Mus musculus Prpf4 – U4/U6 small nuclear ribonucleoprotein Prp4 (entries 1 to 164 of 329)

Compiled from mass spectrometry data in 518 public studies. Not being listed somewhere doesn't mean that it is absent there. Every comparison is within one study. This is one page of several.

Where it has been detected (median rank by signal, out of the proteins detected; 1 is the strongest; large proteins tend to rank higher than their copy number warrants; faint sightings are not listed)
- fetal liver HSPCs [no. 280 of 3800 (1 study)]
- primary neurons [no. 540 of 9200 (1 study)]
- spermatogonia [no. 610 of 5900 (2 studies, 550 to 660)]
- E0771 cells [no. 640 of 6000 (1 study)]
- retinal progenitor cells [no. 570 of 4700 (1 study)]
- CGR8 cells [no. 670 of 6000 (1 study)]
- spermatocytes [no. 740 of 7000 (1 study)]
- B16-F10 cells [no. 780 of 7400 (1 study)]
- T-cell blasts [no. 640 of 4100 (1 study)]
- Hoxb8 progenitor cells [no. 690 of 4800 (1 study)]
- MH22a cells [no. 830 of 6300 (1 study)]
- anterior presomitic mesoderm [no. 910 of 7500 (1 study)]
- Th2 cells [no. 920 of 7200 (2 studies, 710 to 1100)]
- LLC cells [no. 810 of 5500 (1 study)]
- somites [no. 950 of 7500 (1 study)]
- posterior presomitic mesoderm [no. 940 of 7400 (1 study)]
- colon epithelium (Mus musculus with Citrobacter rodentium) [no. 870 of 6300 (1 study)]
- lymph node T cells [no. 980 of 7000 (1 study)]
- pluripotent stem cells [no. 980 of 7000 (1 study)]
- B cells [no. 920 of 6000 (3 studies, 680 to 1200)]
- spleen T cells [no. 690 of 3300 (1 study)]
- NSC-34 cells [no. 970 of 6300 (1 study)]
- cortical neurons (Mus musculus with West Nile virus) [no. 850 of 4800 (1 study)]
- hepatoma cells [no. 1100 of 8600 (1 study)]
- head [no. 940 of 5800 (1 study)]
- T cells [no. 970 of 6100 (3 studies, 620 to 1300)]
- neuroblastoma tumor [no. 1100 of 8200 (2 studies, 840 to 1400)]
- spleen B cells [no. 970 of 5900 (2 studies, 930 to 1000)]
- blood progenitor cells [no. 1100 of 8300 (1 study)]
- embryonic stem cells [no. 890 of 4900 (26 studies, middle half 750 to 1100)]
- hematopoietic stem cells [no. 900 of 4900 (2 studies, 610 to 1200)]
- activated splenocytes [no. 920 of 5000 (1 study)]
- ileum [no. 1000 of 6100 (1 study)]
- kidney medullary cells [no. 850 of 4200 (1 study)]
- preMegE bone marrow progenitors [no. 870 of 4200 (1 study)]
- gastruloids [no. 950 of 5000 (1 study)]
- CD8+ T cells [no. 1100 of 6500 (15 studies, middle half 910 to 1400)]
- spinal cord stem cell cultures [no. 960 of 4900 (1 study)]
- mIMCD-3 cells [no. 970 of 5100 (2 studies, 840 to 1100)]
- podocytes [no. 1000 of 5500 (2 studies, 120 to 1900)]
- CD4+ T cells [no. 1100 of 6600 (8 studies, middle half 810 to 1500)]
- IMG microglial cells [no. 1300 of 7700 (2 studies, 1200 to 1300)]
- muscle satellite cells [no. 750 of 2700 (1 study)]
- activated CD4+ T cells [no. 990 of 4600 (2 studies, 740 to 1200)]
- neocortex [no. 1000 of 5100 (1 study)]
- preCFU-E bone marrow progenitors [no. 980 of 4400 (1 study)]
- ML-1 cells [no. 1200 of 7000 (1 study)]
- bone marrow pro/pre-B cells [no. 960 of 4200 (1 study)]
- induced regulatory T cells [no. 930 of 3800 (1 study)]
- MutuDC cells [no. 1200 of 6400 (1 study)]
- MIN6 cells [no. 1100 of 5600 (2 studies, 1100 to 1200)]
- B16 cells [no. 1200 of 5600 (1 study)]
- N9 microglia [no. 1200 of 6300 (1 study)]
- distal colon [no. 1200 of 6000 (1 study)]
- embryo head [no. 1300 of 7400 (1 study)]
- forebrain excitatory neurons [no. 1100 of 4700 (1 study)]
- cytotoxic T cells [no. 1300 of 6600 (5 studies, 1100 to 1500)]
- activated B cells [no. 1400 of 7800 (2 studies, 950 to 1900)]
- bone marrow inflammatory monocytes [no. 1300 of 6700 (1 study)]
- spinal cord neural stem cells [no. 1200 of 5400 (1 study)]
- proximal colon [no. 1300 of 5900 (1 study)]
- Ba/F3 cells [no. 1200 of 4900 (3 studies, 1000 to 1400)]
- naive CD8+ T cells [no. 1100 of 4700 (2 studies, 1100 to 1200)]
- neural stem cells [no. 1100 of 4000 (3 studies, 1100 to 1200)]
- neural progenitor cells [no. 1100 of 4600 (2 studies, 1000 to 1200)]
- thymus [no. 1500 of 7900 (2 studies)]
- naive CD4+ T cells [no. 1000 of 3500 (4 studies, 780 to 1100)]
- AML cells [no. 1300 of 5600 (1 study)]
- pancreatic epithelial cells [no. 1300 of 5400 (1 study)]
- liver sinusoidal endothelial cells [no. 1500 of 6500 (1 study)]
- lung fibroblasts [no. 1500 of 7100 (1 study)]
- small cell lung cancer cells [no. 1400 of 5700 (1 study)]
- Hepa 1-6 cells [no. 1500 of 6100 (2 studies, 810 to 2100)]
- round spermatids [no. 1500 of 6100 (2 studies, 940 to 2000)]
- spinal cord macrophages [no. 1800 of 8400 (1 study)]
- neural retina [no. 1500 of 6200 (2 studies)]
- primary myoblasts [no. 1400 of 5000 (2 studies, 890 to 1900)]
- pre-B cells [no. 1100 of 3000 (2 studies)]
- colon epithelial cells [no. 1300 of 4700 (5 studies, 920 to 1700)]
- immortalized bone marrow-derived macrophages [no. 1300 of 4400 (5 studies, 1000 to 1500)]
- marginal zone B cells [no. 1400 of 4900 (1 study)]
- splenic marginal zone B cells [no. 1400 of 4900 (1 study)]
- liver endothelial cells [no. 1300 of 4100 (1 study)]
- immortalized macrophages [no. 1400 of 4900 (1 study)]
- CLU177 cells [no. 1300 of 4100 (1 study)]
- fibroblasts [no. 1600 of 6400 (2 studies, 1100 to 2100)]
- cortical neurons [no. 1600 of 5800 (6 studies, 720 to 2700)]
- cortical projection neurons [no. 800 of 1400 (1 study)]
- orthotopic ovarian tumor [no. 640 of 930 (1 study)]
- ovary [no. 1800 of 6900 (2 studies, 1600 to 2000)]
- macrophages [no. 1600 of 5500 (2 studies, 1200 to 1900)]
- muscle stem cells [no. 1600 of 5900 (2 studies, 1600 to 1700)]
- blastocyst [no. 1400 of 4400 (3 studies, 810 to 2400)]
- J774A.1 cells [no. 1700 of 5900 (1 study)]
- Neuro-2a cells [no. 1800 of 6900 (3 studies, 1500 to 1800)]
- embryonic fibroblasts [no. 1700 of 5900 (22 studies, middle half 1300 to 2100)]
- LM3 cells [no. 1700 of 5800 (1 study)]
- lineage-negative bone marrow cells [no. 1400 of 4000 (1 study)]
- inhibitory forebrain neurons [no. 1400 of 3800 (1 study)]
- spleen [no. 1900 of 7500 (9 studies, middle half 1700 to 2100)]
- activated T cells [no. 1100 of 2300 (1 study)]
- glomerular endothelial cells [no. 1400 of 4000 (1 study)]
- BMA3.1A7 cells [no. 1700 of 5500 (1 study)]
- peritoneal exudate cells [no. 1600 of 4700 (1 study)]
- glomeruli [no. 2300 of 9700 (1 study)]
- lung tumor [no. 1600 of 5000 (2 studies, 1100 to 2100)]
- BV-2 cells [no. 1800 of 6000 (5 studies, 940 to 2700)]
- intestinal organoids [no. 1700 of 5300 (2 studies, 1400 to 2000)]
- embryonic cerebral cortex [no. 1800 of 6200 (2 studies, 1800 to 1900)]
- leukemia stem cells [no. 1800 of 6100 (2 studies, 1700 to 2000)]
- C2C12 cells [no. 1800 of 6100 (2 studies, 1800 to 1900)]
- peritoneal mast cells [no. 1600 of 4700 (1 study)]
- lung tumor-derived cells [no. 1000 of 1800 (1 study)]
- γδT17 cells [no. 1900 of 6100 (1 study)]
- kidney glomerulus [no. 2200 of 8800 (1 study)]
- bEnd.3 cells [no. 1800 of 5300 (2 studies, 1600 to 1900)]
- NIH-3T3 cells [no. 1700 of 4900 (7 studies, 1600 to 1900)]
- Hoxb8-FL cells [no. 1200 of 2600 (1 study)]
- splenic red pulp macrophages [no. 1900 of 6400 (1 study)]
- astrocytes [no. 2000 of 6800 (2 studies, 1300 to 2700)]
- CT26 cells [no. 1100 of 2100 (1 study)]
- cardiac outflow tract [no. 1900 of 6200 (1 study)]
- natural killer cells [no. 1600 of 4600 (2 studies, 1400 to 1900)]
- microglia [no. 1900 of 6000 (9 studies, middle half 1300 to 2200)]
- bone marrow monocytes [no. 1600 of 4100 (1 study)]
- small intestine epithelium [no. 1600 of 4200 (2 studies, 1400 to 1800)]
- hepatocytes [no. 2100 of 7100 (2 studies)]
- peritoneal macrophages [no. 2100 of 6800 (1 study)]
- intestinal crypts [no. 1500 of 3800 (2 studies, 770 to 2300)]
- preosteoclasts [no. 1900 of 5600 (1 study)]
- C2C12 myotubes [no. 1800 of 5400 (2 studies, 1400 to 2300)]
- pancreatic islets [no. 2100 of 7200 (4 studies, 1800 to 3800)]
- Y1 cells [no. 1500 of 3400 (1 study)]
- bone marrow [no. 1700 of 4400 (4 studies, 1300 to 2900)]
- Hoxb8-derived neutrophils [no. 1600 of 3900 (1 study)]
- blood basophils [no. 1600 of 3700 (1 study)]
- RAW264.7 cells [no. 1800 of 4900 (5 studies, 640 to 1900)]
- pancreatic cancer organoids [no. 1800 of 5100 (1 study)]
- LSK hematopoietic stem and progenitor cells [no. 1000 of 1500 (1 study)]
- lung neutrophils [no. 1600 of 4000 (2 studies, 1500 to 1800)]
- cortical astrocytes [no. 2100 of 6500 (1 study)]
- testis [no. 2200 of 7200 (5 studies, 1800 to 2800)]
- iKras PDAC cells [no. 1900 of 5100 (1 study)]
- dentate gyrus granule cell layer [no. 1600 of 3700 (1 study)]
- dorsal root ganglion macrophages [no. 1100 of 1900 (1 study)]
- Pfa1 embryonic fibroblasts [no. 1200 of 1900 (1 study)]
- pancreatic cancer cells [no. 2200 of 7100 (1 study)]
- cortical thymic epithelial cells [no. 1500 of 2900 (1 study)]
- hematopoietic progenitor cells [no. 2200 of 6600 (1 study)]
- splenic CD4+ T cells [no. 1100 of 1700 (1 study)]
- mast cells [no. 2200 of 6600 (1 study)]
- embryo [no. 2000 of 5400 (2 studies, 950 to 3100)]
- intestinal epithelial cells [no. 2400 of 7300 (1 study)]
- cerebellum [no. 2200 of 6000 (7 studies, 1500 to 3500)]
- Pfa1 cells [no. 1800 of 4100 (1 study)]
- RAW264.7 cells (Mus musculus with Streptococcus suis) [no. 1500 of 2800 (1 study)]
- bone marrow neutrophils [no. 1800 of 4000 (3 studies, 1400 to 2000)]
- large intestine [no. 2500 of 7300 (1 study)]
- mesangial cells [no. 1700 of 3500 (1 study)]
- NCU10K cells [no. 1800 of 3600 (1 study)]
- forebrain [no. 2600 of 7600 (1 study)]
- cortical GFP-negative cells [no. 2000 of 4700 (1 study)]
- bone marrow-derived macrophages [no. 2300 of 6100 (9 studies, middle half 2100 to 2600)]
- lung adenocarcinoma cells [no. 2200 of 5500 (1 study)]